Os03g0851300 (Os03g0851300 protein) in Oryza sativa

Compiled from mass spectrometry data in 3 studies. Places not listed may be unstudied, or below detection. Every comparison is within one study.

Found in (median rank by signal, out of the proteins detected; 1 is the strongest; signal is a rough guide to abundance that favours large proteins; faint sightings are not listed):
seed: rank 520 of 6000 (1 study)
leaf: rank 860 of 7800 (3 studies, 690 to 3400)

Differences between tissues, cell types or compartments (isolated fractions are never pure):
seed vs leaf, in Oryza sativa: 1.7× higher (n=3)